Title: Sipa1l3, Signal-induced proliferation-associated 1-like protein 3 in Mus musculus [G3X9J0]

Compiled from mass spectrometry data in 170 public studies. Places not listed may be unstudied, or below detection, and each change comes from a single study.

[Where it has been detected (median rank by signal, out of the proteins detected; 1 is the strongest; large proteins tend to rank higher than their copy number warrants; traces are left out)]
MH22a cells  no. 940 of 6300 (1 study)
colon epithelial cells  no. 1600 of 6800 (3 studies, 930 to 3200)
intestinal crypts  no. 1200 of 4100 (1 study)
T-cell blasts  no. 1200 of 4100 (1 study)
ML-1 cells  no. 1700 of 7000 (1 study)
lens fiber cells  no. 1100 of 2300 (1 study)
colon epithelium (Mus musculus with Citrobacter rodentium)  no. 1800 of 6300 (1 study)
spinal cord neural stem cells  no. 1700 of 5400 (1 study)
LLC cells  no. 1800 of 5500 (1 study)
lens  no. 1400 of 3100 (2 studies)
Hepa 1-6 cells  no. 2300 of 7800 (1 study)
primary neurons  no. 2700 of 9200 (1 study)
hippocampus  no. 2100 of 4800 (23 studies, middle half 1700 to 2600)
NIH-3T3 cells  no. 2600 of 6800 (3 studies, 1100 to 3000)
stomach  no. 2900 of 7700 (1 study)
muscle stem cells  no. 2800 of 6900 (1 study)
retina  no. 2600 of 5900 (6 studies, 1800 to 4300)
hippocampal neurons  no. 2900 of 7300 (2 studies, 2600 to 3200)
small intestine epithelium  no. 2400 of 4900 (1 study)
intestine  no. 2800 of 6000 (2 studies, 2600 to 3000)
AML12 cells  no. 2800 of 5600 (2 studies, 1900 to 3600)
cortical neurons  no. 3100 of 6600 (2 studies, 2800 to 3300)
dentate gyrus  no. 2300 of 3800 (2 studies, 2000 to 2700)
kidney medullary cells  no. 2500 of 4200 (1 study)
spermatogonia  no. 3300 of 7300 (1 study)
cerebral cortex  no. 3100 of 6500 (4 studies, 1700 to 4000)
striatum  no. 3300 of 7200 (4 studies, 2400 to 3900)
brain  no. 3300 of 7100 (10 studies, middle half 2300 to 4400)
colon  no. 3400 of 7500 (1 study)
MIN6 cells  no. 3600 of 8300 (1 study)
glomeruli  no. 4000 of 9700 (1 study)
pericytes  no. 2900 of 5000 (1 study)
lung adenocarcinoma cells  no. 3100 of 5500 (1 study)
E0771 cells  no. 3200 of 6000 (1 study)
kidney  no. 3800 of 8200 (3 studies, 3400 to 5700)
pancreatic islets  no. 3600 of 7200 (4 studies, 1700 to 3900)
neural retina  no. 3400 of 6200 (2 studies, 2600 to 4200)
CGR8 cells  no. 3300 of 6000 (1 study)
mini-oocytes  no. 3300 of 6000 (1 study)
testis  no. 4000 of 8400 (3 studies, 3700 to 4600)
embryonic stem cells  no. 3600 of 6600 (6 studies, 1300 to 4200)
pancreatic cancer cells  no. 3700 of 7100 (1 study)
cerebellum  no. 3700 of 6700 (4 studies, 970 to 4000)
liver  no. 4200 of 8600 (3 studies, 2900 to 5200)
gastric epithelial cells  no. 3000 of 4400 (1 study)
adipose tissue  no. 3700 of 6500 (1 study)
pancreatic epithelial cells  no. 3400 of 5400 (1 study)
spermatocytes  no. 3900 of 7000 (1 study)
small intestine  no. 3700 of 6000 (2 studies, 3400 to 3900)
fibroblasts  no. 4300 of 7900 (1 study)
tenocytes  no. 3800 of 6200 (1 study)
jejunum  no. 4300 of 7600 (2 studies, 3100 to 5500)
iKras PDAC cells  no. 3500 of 5100 (1 study)
Th17 cells  no. 3900 of 6000 (1 study)
LM3 cells  no. 3900 of 5800 (1 study)
glomerulus  no. 4400 of 7200 (2 studies, 4000 to 4700)
kidney glomerulus  no. 4900 of 8800 (1 study)
anterior presomitic mesoderm  no. 4600 of 7800 (1 study)
pluripotent stem cells  no. 4400 of 7000 (1 study)
Th2 cells  no. 4500 of 7200 (1 study)
somites  no. 4700 of 7800 (1 study)
lung  no. 4400 of 6800 (8 studies, middle half 3300 to 5100)
embryonic fibroblasts  no. 4300 of 6400 (9 studies, middle half 3500 to 4500)
lung fibroblasts  no. 4600 of 7100 (1 study)
prefrontal cortex  no. 4300 of 6400 (1 study)
bone marrow-derived macrophages  no. 4800 of 7800 (1 study)
intestinal epithelial cells  no. 4700 of 7300 (1 study)
B16-F10 cells  no. 4700 of 7400 (1 study)
blood progenitor cells  no. 5100 of 8300 (1 study)
hepatoma cells  no. 5200 of 8600 (1 study)
thalamus  no. 5400 of 8800 (1 study)
large intestine  no. 5100 of 7300 (1 study)
podocytes  no. 5200 of 7400 (1 study)
spinal cord macrophages  no. 5600 of 8400 (1 study)

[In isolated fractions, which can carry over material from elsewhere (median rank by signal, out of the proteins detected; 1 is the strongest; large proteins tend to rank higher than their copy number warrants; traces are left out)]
bone marrow-derived dendritic cells, phagosomes  no. 300 of 2300 (1 study)
T-cell blasts, T-cell immunological synaptosomes  no. 890 of 3300 (1 study)
cerebral cortex, synaptoneurosomes  no. 1500 of 8600 (1 study)
T-cell blasts, exosomes  no. 940 of 3500 (1 study)
pluripotent stem cells, chromatin  no. 1300 of 5600 (1 study)
hippocampus, synaptosomes  no. 1300 of 4800 (1 study)

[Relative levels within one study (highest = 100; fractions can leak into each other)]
brain 100, kidney 61, liver 50
sciatic nerve 100, paw skin 5, dorsal spinal cord 4
hippocampus 100, septum 50, cerebellum 45, frontal cortex 36, down to tectum 31

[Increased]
primary B cells from mouse lymph nodes, activated in culture; rapamycin vs no rapamycin, both with anti-IgM + anti-CD40 + IL-4: 13-fold (n=3)
primary B cells from mouse lymph nodes; activated vs naive: quantified only in Activated control (n=3)
CD19+ B cells sorted from lymph nodes of adult C57BL/6 mice; LPS and IL-4 (24 h) vs naive: quantified only in LPS + IL-4 (n=3)
B cells purified from lymph nodes of adult C57BL/6 mice; anti-CD40 + IL-4 (40 h) vs naive: quantified only in CD40 + IL-4 (n=3)
EpCAM+ colonic epithelial cells sorted from distal colon of C57BL/6 mice; C. rodentium-attached vs non-attached cells, wild-type infection at 6 dpi: 1.3-fold (n=3)
mouse EPP2 pancreatic cancer cells with doxycycline-induced Cas9; Elp3 knockout vs control, both DMSO: 1.6-fold (n=5)
mouse EPP2 pancreatic cancer cells with doxycycline-induced Cas9; Ctu1 knockout vs control, both with 50 nM rapamycin: 1.5-fold (n=5)
mouse EPP2 pancreatic cancer cells with doxycycline-induced Cas9; Elp3 knockout vs control, both with 50 nM rapamycin: 1.6-fold (n=5)
oocyte-like cells (mini-oocytes) induced in culture from mouse embryonic stem cells vs fully grown oocytes collected from ovaries of mice; 4F mini-oocytes (day 21) vs in vivo fully grown oocytes: 2.3-fold (n=3)
murine T cells; hypoxia vs normoxia, wild type: 1.9-fold (n=4)

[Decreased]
mouse embryonic fibroblasts and early iPSC colonies during reprogramming with Yamanaka factors; day 3 vs day 0 of reprogramming, wild-type: 2.1-fold (n=3)
mouse embryonic fibroblasts and early iPSC colonies during reprogramming with Yamanaka factors; day 3 vs day 0 of reprogramming, CYLD-deficient: 2.1-fold (n=3)
mouse CCE embryonic stem cells; wild-type LSD1 rescue vs Lsd1 knockout: 1.3-fold (n=4)
allograft tumors of mouse melanoma cells grown in C57BL/6 mice; Ndufs4 knockout vs non-targeting control: 1.3-fold (n=4)
mouse MH22a hepatoma cells; tirapazamine-resistant subline (kept in 5 µM tirapazamine) vs parental line: 1.5-fold (n=3)
mouse NIH-3T3 fibroblasts; valinomycin vs vehicle: 1.8-fold (n=3)
primary hepatocytes isolated from liver of adult male C57BL/6NTac mice and 2D-cultured vs liver of adult male C57BL/6NTac mice; 24 h 2D culture of primary hepatocytes vs whole liver: quantified only in Liver (n=8)
phagosomes isolated from RAW264.7 mouse macrophages; IFN-γ activation vs resting: 2.8-fold (n=3)
sorted male germ cells from mouse testis; round spermatids vs late diplotene spermatocytes: 4.3-fold (n=3)
sorted male germ cells from mouse testis; early pachytene vs zygotene spermatocytes: 2.4-fold (n=3)
spleen of C57BL/6J mice; 4 weeks vs 1 week of age: 2.2-fold (n=10)

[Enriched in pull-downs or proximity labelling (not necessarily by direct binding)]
streptavidin pull-downs of biotinylated proteins from mouse cortical neurons; PSD95 turboID vs cytosolic turboID: 2.2-fold (n=2)
streptavidin pull-downs of biotinylated proteins from cultured mouse embryonic cortical neurons; Myc-BirA*-TRIM9 deltaRING pull-down vs Myc-BirA* alone: 5.6-fold (n=2)
streptavidin pull-downs of biotinylated proteins from cultured mouse embryonic cortical neurons; Myc-BirA*-TRIM67 deltaRING pull-down vs Myc-BirA* alone: 4-fold (n=2)
biotinylated proteins captured from hippocampal CA1 pyramidal neurons of mice; PSD95 intrabody-TurboID vs control TurboID, AppNL-G-F mice, 1 month: 2.5-fold (n=4)
biotinylated proteins captured from hippocampal CA1 pyramidal neurons of mice; PSD95 intrabody-TurboID vs control TurboID, wild-type mice, 6 months: 2.8-fold (n=4)
biotinylated proteins captured from hippocampal CA1 pyramidal neurons of mice; PSD95 intrabody-TurboID vs control TurboID, AppNL-G-F mice, 6 months: 3.2-fold (n=4)
biotinylated proteins captured from hippocampal CA1 pyramidal neurons of mice; PSD95 intrabody-TurboID vs control TurboID: 2.9-fold (n=4)
biotinylated proteins captured from hippocampal CA1 pyramidal neurons of mice; Homer1 intrabody-TurboID vs control TurboID: 6.5-fold (n=4)
streptavidin pull-downs from biotin-labelled mouse IMCD3 cells; cilia-targeted BioID2 vs BioID2 alone, both wild type: 2.9-fold (n=6, technical repeats)
streptavidin pull-downs of biotinylated proteins from mouse im-PSC-C2 pancreatic fibroblasts; BirA*-PDLIM5 proximity labelling vs BirA* control: quantified only in PDLIM5 bait (n=3)
streptavidin pull-downs of biotinylated proteins from mouse im-PSC-C2 pancreatic fibroblasts; BirA*-palladin proximity labelling vs BirA* control: quantified only in Palladin bait (n=3)
anti-FLAG pull-downs from conditionally immortalized mouse podocytes (hsMPs) expressing 3XFLAG-tagged protein; 3XFLAG-YAP pull-down vs 3XFLAG-Ruby pull-down: quantified only in YAP bait (n=5)
anti-FLAG pull-downs from conditionally immortalized mouse podocytes (hsMPs) expressing 3XFLAG-tagged protein; 3XFLAG-TAZ pull-down vs 3XFLAG-Ruby pull-down: quantified only in TAZ bait (n=5)
streptavidin pull-downs from somatosensory cortex of Tlx3-Cre mice (layer 5 IT neurons); PSD-targeted TurboID vs no TurboID: quantified only in Tlx3 PSD (n=2)
streptavidin pull-downs from somatosensory cortex of Tlx3-Cre mice (layer 5 IT neurons); PSD-targeted TurboID vs cytoplasmic TurboID: 2.1-fold (n=3)
streptavidin pull-downs from somatosensory cortex of Sim1-Cre mice (layer 5 PT neurons); PSD-targeted TurboID vs no TurboID: quantified only in Sim1 PSD (n=2)
streptavidin pull-downs from somatosensory cortex of Sim1-Cre mice (layer 5 PT neurons); PSD-targeted TurboID vs cytoplasmic TurboID: 2.3-fold (n=3)

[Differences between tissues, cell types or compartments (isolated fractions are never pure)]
Mus musculus; hippocampus vs cerebral cortex: 5-fold higher (n=16)
Mus musculus; kidney vs brain: 1.7-fold lower (n=2)
Mus musculus; liver vs brain: 2-fold lower (n=2)
Mus musculus T-cell blasts; TIS vs parental cell lysate: 2.3-fold higher (n=3)
Mus musculus T-cell blasts; exosomes vs parental cell lysate: 4.7-fold lower (n=3)
Mus musculus T-cell blasts; exosomes vs parental cell lysate: 3.4-fold higher (n=3)

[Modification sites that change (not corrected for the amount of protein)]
S1129 phosphorylation (G3X9J0): ULK1/ULK2 double knockout mouse embryonic fibroblasts; HBSS starvation (1 h) vs fed DMEM, in ULK1-re-expressing cells: 2.5-fold lower (n=5)
S1248 phosphorylation (G3X9J0): hippocampus of adult male C57BL/6N mice; pilocarpine-induced status epilepticus vs mock treatment, both 4 h after, diazepam given to both: 1.4-fold lower (n=4)
S1248 phosphorylation (G3X9J0): hippocampus of adult male C57BL/6N mice; pilocarpine-induced status epilepticus vs mock treatment, both 24 h after, diazepam given to both: 1.4-fold lower (n=4)
S1358 phosphorylation (G3X9J0): mouse 3T3-L1 adipocytes differentiated in culture; chronic insulin vs untreated, both insulin-stimulated: 2.3-fold higher (n=4)
S1358 phosphorylation (G3X9J0): mouse 3T3-L1 adipocytes differentiated in culture; dexamethasone vs untreated, both insulin-stimulated: 1.5-fold lower (n=4)
S1358 phosphorylation (G3X9J0): mouse 3T3-L1 adipocytes differentiated in culture; chronic insulin vs untreated, both unstimulated: 1.9-fold higher (n=4)
S1358 phosphorylation (G3X9J0): mouse 3T3-L1 adipocytes differentiated in culture; dexamethasone vs untreated, both unstimulated: 2-fold lower (n=4)
S1358 phosphorylation (G3X9J0): cultured hippocampal neurons from mouse embryos (DIV21); high KCl (56 mM, 5 min) vs low KCl (5.6 mM, 5 min): 1.6-fold lower (n=4)
S1358 phosphorylation (G3X9J0): mouse NIH3T3 cell clones stably expressing human Erk1; day 3 vs day 1 after plating, Erk1 R84H: 3.9-fold lower (n=3)
S1358 phosphorylation (G3X9J0): mouse NIH3T3 cell clones stably expressing human Erk1; BVD-523 vs no inhibitor, Erk1 R84S, day 3: 2-fold lower (n=3)
S1376 phosphorylation (G3X9J0): mouse NMuMG mammary epithelial cells stably expressing the indicated construct; Fgfr2 lacking exon 18 overexpression vs GFP: quantified only in Fgfr2-dE18 (n=4)
S1376 phosphorylation (G3X9J0): mouse NMuMG mammary epithelial cells stably expressing the indicated construct; Fgfr2 lacking exon 18 vs full-length Fgfr2: quantified only in Fgfr2-dE18 (n=4)
S140 phosphorylation (G3X9J0): mouse NIH3T3 cell clones stably expressing human Erk1; BVD-523 vs no inhibitor, Erk1 R84S, day 3: 1.8-fold lower (n=3)
S140+S152 phosphorylation (G3X9J0): hippocampus of 4-week-old mice; TrkC D240A;D242A knock-in vs wild type: 1.3-fold higher (n=4)
S152 phosphorylation (G3X9J0): cortex of 4-6 week-old mice; TrkC D240A;D242A knock-in vs wild type: 1.5-fold lower (n=4)
S152 phosphorylation (G3X9J0): Erk1-knockout, Erk2-null mouse embryonic stem cells expressing analogue-sensitive Erk2 Q103A and inducible cRAF-ErT2; 4OHT induction of cRAF-ErT2 (2 h) vs non-induced, both with DMSO: 2-fold higher (n=3)
S1538 phosphorylation (G3X9J0): mouse 3T3-L1 adipocytes differentiated in culture; chronic insulin vs untreated, both insulin-stimulated: 2.1-fold higher (n=4)
S1538 phosphorylation (G3X9J0): mouse 3T3-L1 adipocytes differentiated in culture; dexamethasone vs untreated, both insulin-stimulated: 1.8-fold lower (n=4)
S1538 phosphorylation (G3X9J0): mouse 3T3-L1 adipocytes differentiated in culture; dexamethasone vs untreated, both unstimulated: 2.1-fold lower (n=4)
S1538 phosphorylation (G3X9J0): mouse Ba/F3 pro-B cells expressing JAK2; JAK2 V617F vs wild-type JAK2, both untreated: quantified only in WT untreated (n=4)
S1538 phosphorylation (G3X9J0): mouse Ba/F3 pro-B cells expressing JAK2; ruxolitinib and EPO vs EPO alone, wild-type JAK2: quantified only in WT EPO (n=4)
S1538 phosphorylation (G3X9J0): mouse Ba/F3 pro-B cells expressing JAK2 V617F; MEK inhibitor vs DMSO: quantified only in MEK inhibitor (n=4)
S1538 phosphorylation (G3X9J0): mouse NIH3T3 cell clones stably expressing human Erk1; day 3 vs day 1 after plating, Erk1 R84H: 1.7-fold lower (n=3)
S1541 phosphorylation (G3X9J0): mouse Ba/F3 pro-B cells expressing JAK2; JAK2 V617F vs wild-type JAK2, both untreated: quantified only in WT untreated (n=4)
S1541 phosphorylation (G3X9J0): quiescent primary lung fibroblasts from mice, grown to confluence in culture; 450 mOsm/l medium vs 350 mOsm/l control, both at 37 °C: 1.3-fold lower (n=2)
S201 phosphorylation (G3X9J0): mouse NMuMG mammary epithelial cells stably expressing the indicated construct; Fgfr2 lacking exon 18 overexpression vs GFP: 1.7-fold higher (n=4)
S286 phosphorylation (G3X9J0): cultured hippocampal neurons from mouse embryos (DIV21); high KCl (56 mM, 5 min) vs low KCl (5.6 mM, 5 min): 1.7-fold higher (n=4)
S384 phosphorylation (G3X9J0): ULK1/ULK2 double knockout mouse embryonic fibroblasts; HBSS starvation (1 h) vs fed DMEM, in ULK1-re-expressing cells: 1.6-fold lower (n=5)
S94 phosphorylation (G3X9J0): mouse 3T3-L1 adipocytes differentiated in culture; insulin (100 nM, 10 min) vs no insulin, in control cells: 2.1-fold lower (n=6)
S94 phosphorylation (G3X9J0): mouse 3T3-L1 adipocytes differentiated in culture; chronic insulin vs untreated, both insulin-stimulated: 3.2-fold higher (n=4)
S94 phosphorylation (G3X9J0): mouse 3T3-L1 adipocytes differentiated in culture; dexamethasone vs untreated, both unstimulated: 2.2-fold lower (n=4)
S94 phosphorylation (G3X9J0): mouse Ba/F3 pro-B cells expressing JAK2; JAK2 V617F vs wild-type JAK2, both untreated: 2.4-fold lower (n=4)
S94 phosphorylation (G3X9J0): mouse Ba/F3 pro-B cells expressing JAK2; EPO vs untreated, wild-type JAK2: 3.9-fold lower (n=4)
S94 phosphorylation (G3X9J0): mouse Ba/F3 pro-B cells expressing JAK2; ruxolitinib and EPO vs EPO alone, wild-type JAK2: 2.6-fold higher (n=4)
S94 phosphorylation (G3X9J0): mouse Ba/F3 pro-B cells expressing JAK2 V617F; Ybx1 shRNA knockdown vs non-targeting shRNA: 4.6-fold higher (n=4)
S94 phosphorylation (G3X9J0): hippocampus of adult male C57BL/6N mice; pilocarpine-induced status epilepticus vs mock treatment, both 4 h after, diazepam given to both: 1.4-fold lower (n=4)
S94 phosphorylation (G3X9J0): quiescent primary lung fibroblasts from mice, grown to confluence in culture; 32 °C vs 37 °C, both in 350 mOsm/l medium: 1.7-fold higher (n=2)
T1698 phosphorylation (G3X9J0): mouse NIH3T3 cell clones stably expressing human Erk1; BVD-523 vs no inhibitor, Erk1 R84S, day 3: 2.3-fold lower (n=3)
Y1163 phosphotyrosine (G3X9J0): mouse NMuMG mammary epithelial cells stably expressing the indicated construct; Fgfr2 lacking exon 18 vs full-length Fgfr2: 2.1-fold lower (n=3)
Y1405 phosphotyrosine (G3X9J0): mouse NMuMG mammary epithelial cells stably expressing the indicated construct; Fgfr2 lacking exon 18 vs full-length Fgfr2: 1.9-fold higher (n=3)